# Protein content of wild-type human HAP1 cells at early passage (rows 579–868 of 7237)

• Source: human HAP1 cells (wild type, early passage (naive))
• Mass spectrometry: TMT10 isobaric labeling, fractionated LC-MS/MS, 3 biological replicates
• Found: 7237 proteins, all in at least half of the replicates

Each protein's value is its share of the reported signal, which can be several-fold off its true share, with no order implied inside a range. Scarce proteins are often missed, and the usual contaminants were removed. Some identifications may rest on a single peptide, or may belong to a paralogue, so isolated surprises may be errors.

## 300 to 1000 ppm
• ACAA2, 3-ketoacyl-CoA thiolase, mitochondrial
• ACADM, Medium-chain specific acyl-CoA dehydrogenase, mitochondrial
• ACO1, Cytoplasmic aconitate hydratase
• ACOT7, Cytosolic acyl coenzyme A thioester hydrolase
• ACTR2, Actin-related protein 2
• ADH5, Alcohol dehydrogenase class-3
• ADNP, Activity-dependent neuroprotector homeobox protein
• ADSL, Adenylosuccinate lyase
• AGPS, Alkyldihydroxyacetonephosphate synthase, peroxisomal
• AKAP9, A-kinase anchor protein 9
• AKR1B1, Aldo-keto reductase family 1 member B1
• ANLN, Anillin
• ANP32B, Acidic leucine-rich nuclear phosphoprotein 32 family member B
• AP1G1, AP-1 complex subunit gamma-1
• AP2M1, AP-2 complex subunit mu
• APEH, Acylamino-acid-releasing enzyme
• API5, Apoptosis inhibitor 5
• ARID1A, AT-rich interactive domain-containing protein 1A
• ARPC1A, Actin-related protein 2/3 complex subunit 1A
• ARPC2, Actin-related protein 2/3 complex subunit 2
• ASCC3, Activating signal cointegrator 1 complex subunit 3
• ATP5F1C, ATP synthase F(1) complex subunit gamma, mitochondrial
• ATP5PB, ATP synthase peripheral stalk subunit b, mitochondrial
• ATP6V1C1, V-type proton ATPase subunit C 1
• BMS1, Ribosome biogenesis protein BMS1 homolog
• BUB1B, Mitotic checkpoint serine/threonine-protein kinase BUB1 beta
• CAST, Calpastatin
• CAT, Catalase
• CCDC86, Coiled-coil domain-containing protein 86
• CDC73, Parafibromin
• CDK1, Cyclin-dependent kinase 1
• CDK11B, Cyclin-dependent kinase 11B
• CENPE, Centromere-associated protein E
• CEP170, Centrosomal protein of 170 kDa
• CHD1, Chromodomain-helicase-DNA-binding protein 1
• CHORDC1, Cysteine and histidine-rich domain-containing protein 1
• CLASP1, CLIP-associating protein 1
• CLASP2, CLIP-associating protein 2
• CLIC4, Chloride intracellular channel protein 4
• CLINT1, Clathrin interactor 1
• CLIP1, CAP-Gly domain-containing linker protein 1
• CMTR1, Cap-specific mRNA (nucleoside-2'-O-)-methyltransferase 1
• CNDP2, Cytosolic non-specific dipeptidase
• CNN2, Calponin
• COPG1, Coatomer subunit gamma-1
• COPS2, COP9 signalosome complex subunit 2
• CPD, Carboxypeptidase D
• CPNE3, Copine-3
• CPT2, Carnitine O-palmitoyltransferase 2, mitochondrial
• CSNK2A1, Casein kinase II subunit alpha
• CSNK2A2, Casein kinase II subunit alpha'
• CTPS1, CTP synthase 1
• CUL1, Cullin-1
• CUL3, Cullin-3
• DDX20, Probable ATP-dependent RNA helicase DDX20
• DDX27, Probable ATP-dependent RNA helicase DDX27
• DLD, Dihydrolipoyl dehydrogenase
• DNAJA1, DnaJ homolog subfamily A member 1
• DNAJC8, DnaJ homolog subfamily C member 8
• DNM1L, Dynamin-1-like protein
• DOCK7, Dedicator of cytokinesis protein 7
• DPP3, Dipeptidyl peptidase 3
• DPYSL2, Dihydropyrimidinase-related protein 2
• DYNC1LI1, Cytoplasmic dynein 1 light intermediate chain 1
• ECHS1, Enoyl-CoA hydratase, mitochondrial
• ECPAS, Proteasome-associated protein ECM29 homolog
• EDC4, Enhancer of mRNA-decapping protein 4
• EIF2A, Eukaryotic translation initiation factor 2A
• EIF2AK2, Interferon-induced, double-stranded RNA-activated protein kinase
• EIF3H, Eukaryotic translation initiation factor 3 subunit H
• EIF4H, Eukaryotic translation initiation factor 4H
• ELAVL1, ELAV-like protein 1
• EML4, Echinoderm microtubule-associated protein-like 4
• EPB41L2, Band 4.1-like protein 2
• ETF1, Eukaryotic peptide chain release factor subunit 1
• ETFA, Electron transfer flavoprotein subunit alpha, mitochondrial
• ETFB, Electron transfer flavoprotein subunit beta
• FANCI, Fanconi anemia group I protein
• FARSA, Phenylalanine--tRNA ligase alpha subunit
• FDFT1, Squalene synthase
• FERMT2, Fermitin family homolog 2
• FLII, Protein flightless-1 homolog
• FN1, Fibronectin
• GAPVD1, GTPase-activating protein and VPS9 domain-containing protein 1
• GBF1, Golgi-specific brefeldin A-resistance guanine nucleotide exchange factor 1
• GFM1, Elongation factor G, mitochondrial
• GFPT1, Glutamine--fructose-6-phosphate aminotransferase [isomerizing] 1
• GIGYF2, GRB10-interacting GYF protein 2
• GLG1, Golgi apparatus protein 1
• GLOD4, Glyoxalase domain-containing protein 4
• GNL3, Guanine nucleotide-binding protein-like 3
• GOLGA3, Golgin subfamily A member 3
• GPD2, Glycerol-3-phosphate dehydrogenase, mitochondrial
• GPKOW, G-patch domain and KOW motifs-containing protein
• GSS, Glutathione synthetase
• GTF2F2, General transcription factor IIF subunit 2
• H1-10, Histone H1.10
• HADHB, Trifunctional enzyme subunit beta, mitochondrial
• HARS1, Histidine--tRNA ligase, cytoplasmic
• HAT1, Histone acetyltransferase type B catalytic subunit
• HMGB3, High mobility group protein B3
• HMOX2, Heme oxygenase 2
• HNRNPUL1, Heterogeneous nuclear ribonucleoprotein U-like protein 1
• HSPB1, Heat shock protein beta-1
• HTATSF1, 17S U2 SnRNP complex component HTATSF1
• IGF2BP3, Insulin-like growth factor 2 mRNA-binding protein 3
• IGF2R, Cation-independent mannose-6-phosphate receptor
• IK, Protein Red
• IPO7, Importin-7
• ITGB1, Integrin beta-1
• KDM3B, Lysine-specific demethylase 3B
• KIF15, Kinesin-like protein KIF15
• KIF2C, Kinesin-like protein KIF2C
• KIF4A, Chromosome-associated kinesin KIF4A
• KNTC1, Kinetochore-associated protein 1
• KRT18, Keratin, type I cytoskeletal 18
• LETM1, Mitochondrial proton/calcium exchanger protein
• LIG3, DNA ligase 3
• LRBA, Lipopolysaccharide-responsive and beige-like anchor protein
• LRPAP1, Alpha-2-macroglobulin receptor-associated protein
• MANF, Mesencephalic astrocyte-derived neurotrophic factor
• MAPRE1, Microtubule-associated protein RP/EB family member 1
• MDC1, Mediator of DNA damage checkpoint protein 1
• ME2, NAD-dependent malic enzyme, mitochondrial
• MESD, LRP chaperone MESD
• MIA3, Transport and Golgi organization protein 1 homolog
• MRE11, Double-strand break repair protein MRE11
• MTHFD2, Bifunctional methylenetetrahydrofolate dehydrogenase/cyclohydrolase, mitochondrial
• MTOR, Serine/threonine-protein kinase mTOR
• MYO1B, Unconventional myosin-Ib
• MYO1C, Unconventional myosin-Ic
• MYO5A, Unconventional myosin-Va
• NAA10, N-alpha-acetyltransferase 10
• NANS, N-acetylneuraminate-9-phosphate synthase
• NDUFAF2, NADH dehydrogenase [ubiquinone] 1 alpha subcomplex assembly factor 2
• NIPBL, Nipped-B-like protein
• NOC2L, Nucleolar complex protein 2 homolog
• NOP14, Nucleolar protein 14
• NSDHL, Sterol-4-alpha-carboxylate 3-dehydrogenase, decarboxylating
• NSF, Vesicle-fusing ATPase
• NUP188, Nucleoporin NUP188
• NUP50, Nuclear pore complex protein Nup50
• OGDH, 2-oxoglutarate dehydrogenase, mitochondrial
• OGT, UDP-N-acetylglucosamine--peptide N-acetylglucosaminyltransferase 110 kDa subunit
• OXCT1, Succinyl-CoA:3-ketoacid coenzyme A transferase 1, mitochondrial
• P4HA1, Prolyl 4-hydroxylase subunit alpha-1
• PABPC4, Polyadenylate-binding protein 4
• PAPSS1, Bifunctional 3'-phosphoadenosine 5'-phosphosulfate synthase 1
• PBK, Lymphokine-activated killer T-cell-originated protein kinase
• PCM1, Pericentriolar material 1 protein
• PEBP1, Phosphatidylethanolamine-binding protein 1
• PES1, Pescadillo homolog
• PFKM, ATP-dependent 6-phosphofructokinase, muscle type
• PGAM5, Serine/threonine-protein phosphatase PGAM5, mitochondrial
• PKN2, Serine/threonine-protein kinase N2
• PLCL2, Inactive phospholipase C-like protein 2
• PLEKHA5, Pleckstrin homology domain-containing family A member 5
• PLK1, Serine/threonine-protein kinase PLK1
• PLRG1, Pleiotropic regulator 1
• PMPCA, Mitochondrial-processing peptidase subunit alpha
• PNN, Pinin
• PNP, Purine nucleoside phosphorylase
• POLA1, DNA polymerase
• POP1, Ribonucleases P/MRP protein subunit POP1
• PPAT, Amidophosphoribosyltransferase
• PPP1R12A, Protein phosphatase 1 regulatory subunit 12A
• PREP, Prolyl endopeptidase
• PRMT5, Protein arginine N-methyltransferase 5
• PRPF19, Pre-mRNA-processing factor 19
• PRPF3, U4/U6 small nuclear ribonucleoprotein Prp3
• PSMA3, Proteasome subunit alpha type-3
• PSMA4, Proteasome subunit alpha type-4
• PSMA7, Proteasome subunit alpha type-7
• PSMD12, 26S proteasome non-ATPase regulatory subunit 12
• PSMD13, 26S proteasome non-ATPase regulatory subunit 13
• PTK2, Focal adhesion kinase 1
• PTPN23, Tyrosine-protein phosphatase non-receptor type 23
• PUM3, Pumilio homolog 3
• RAB3GAP2, Rab3 GTPase-activating protein non-catalytic subunit
• RB1, Retinoblastoma-associated protein
• RBM12, RNA-binding protein 12
• RBM17, Splicing factor 45
• RBM26, RNA-binding protein 26
• RBM28, RNA-binding protein 28
• RCC1, Regulator of chromosome condensation
• RCC2, Protein RCC2
• RECQL, ATP-dependent DNA helicase Q1
• RFC1, Replication factor C subunit 1
• RNF213, E3 ubiquitin-protein ligase RNF213
• RNF40, E3 ubiquitin-protein ligase BRE1B
• RO60, RNA-binding protein RO60
• ROCK2, Rho-associated protein kinase 2
• RPL21, Large ribosomal subunit protein eL21
• RPL23, 60S ribosomal protein L23
• RPL30, Large ribosomal subunit protein eL30
• RPN2, Dolichyl-diphosphooligosaccharide--protein glycosyltransferase subunit 2
• RPS23, Small ribosomal subunit protein uS12
• RPS24, 40S ribosomal protein S24
• RPS25, Small ribosomal subunit protein eS25
• RPS5, 40S ribosomal protein S5
• RRM2, Ribonucleoside-diphosphate reductase subunit M2
• RRP1B, Ribosomal RNA processing protein 1 homolog B
• RRS1, Ribosome biogenesis regulatory protein homolog
• SAFB, Scaffold attachment factor B1
• SART1, U4/U6.U5 tri-snRNP-associated protein 1
• SBDS, Ribosome maturation protein SBDS
• SCFD1, Sec1 family domain-containing protein 1
• SCRIB, Protein scribble homolog
• SDHA, Succinate dehydrogenase [ubiquinone] flavoprotein subunit, mitochondrial
• SEC23IP, SEC23-interacting protein
• SEPT2, Septin-2
• SERPINB6, Serpin B6
• SERPINB9, Serpin B9
• SF1, Splicing factor 1
• SF3A3, Splicing factor 3A subunit 3
• SH3GL1, Endophilin-A2
• SIN3A, Paired amphipathic helix protein Sin3a
• SLC3A2, Amino acid transporter heavy chain SLC3A2
• SLK, STE20-like serine/threonine-protein kinase
• SLTM, SAFB-like transcription modulator
• SNRPD2, Small nuclear ribonucleoprotein Sm D2
• SNX2, Sorting nexin-2
• SPART, Spartin
• SPCS2, Signal peptidase complex subunit 2
• SRP54, Signal recognition particle subunit SRP54
• SRP68, Signal recognition particle subunit SRP68
• SRPRA, Signal recognition particle receptor subunit alpha
• SRSF2, Serine/arginine-rich-splicing factor 2
• SRSF3, Serine/arginine-rich splicing factor 3
• SRSF4, Serine/arginine-rich splicing factor 4
• SRSF6, Serine/arginine-rich splicing factor 6
• SRSF9, Serine/arginine-rich splicing factor 9
• SSBP1, Single-stranded DNA-binding protein, mitochondrial
• ST13, Hsc70-interacting protein
• STAG2, Cohesin subunit SA-2
• STAT1, Signal transducer and activator of transcription 1-alpha/beta
• STT3A, Dolichyl-diphosphooligosaccharide--protein glycosyltransferase subunit STT3A
• SUCLA2, Succinate--CoA ligase [ADP-forming] subunit beta, mitochondrial
• SWAP70, Switch-associated protein 70
• TACC3, Transforming acidic coiled-coil-containing protein 3
• TAGLN2, Transgelin-2
• TBCD, Tubulin-specific chaperone D
• TFAM, Transcription factor A, mitochondrial
• TFIP11, Tuftelin-interacting protein 11
• THOP1, Thimet oligopeptidase
• TIMM44, Mitochondrial import inner membrane translocase subunit TIM44
• TJP2, Tight junction protein 2
• TLN2, Talin-2
• TNKS1BP1, 182 kDa tankyrase-1-binding protein
• TNPO3, Transportin-3
• TPX2, Targeting protein for Xklp2
• TRIP12, E3 ubiquitin-protein ligase TRIP12
• TXLNA, Alpha-taxilin
• TXLNG, Gamma-taxilin
• UBE2O, (E3-independent) E2 ubiquitin-conjugating enzyme
• UGDH, UDP-glucose 6-dehydrogenase
• UGGT1, UDP-glucose:glycoprotein glucosyltransferase 1
• UNC45A, Protein unc-45 homolog A
• USP24, Ubiquitin carboxyl-terminal hydrolase 24
• USP5, Ubiquitin carboxyl-terminal hydrolase 5
• UTP14A, U3 small nucleolar RNA-associated protein 14 homolog A
• UTP15, U3 small nucleolar RNA-associated protein 15 homolog
• VBP1, Prefoldin subunit 3
• VPS35, Vacuolar protein sorting-associated protein 35
• WDHD1, WD repeat and HMG-box DNA-binding protein 1
• YWHAG, 14-3-3 protein gamma
• ZC3H15, Zinc finger CCCH domain-containing protein 15
• ZMPSTE24, CAAX prenyl protease 1 homolog
• ZNF326, DBIRD complex subunit ZNF326

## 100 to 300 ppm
• ACAT2, Acetyl-CoA acetyltransferase, cytosolic
• ANKRD17, Ankyrin repeat domain-containing protein 17
• CCDC88A, Girdin
• CHERP, Calcium homeostasis endoplasmic reticulum protein
• DNAJA2, DnaJ homolog subfamily A member 2
• DNTTIP2, Deoxynucleotidyltransferase terminal-interacting protein 2
• DRG1, Developmentally-regulated GTP-binding protein 1
• DST, Dystonin
• FKBP5, Peptidyl-prolyl cis-trans isomerase FKBP5
• FUS, RNA-binding protein FUS
• HELLS, Helicase, lymphoid-specific, isoform CRA_b
• LUC7L3, Cisplatin resistance-associated overexpressed protein, isoform CRA_b
• P0DN79, Cystathionine beta-synthase-like protein
• PACSIN2, Protein kinase C and casein kinase substrate in neurons protein 2
• PAK2, Serine/threonine-protein kinase PAK 2
• PSMD8, 26S proteasome non-ATPase regulatory subunit 8
• RPL24, Large ribosomal subunit protein eL24
• RTRAF, RNA transcription, translation and transport factor protein
• SEC63, Translocation protein SEC63 homolog
• TRA2B, Transformer-2 protein homolog beta
• USP47, Ubiquitin carboxyl-terminal hydrolase 47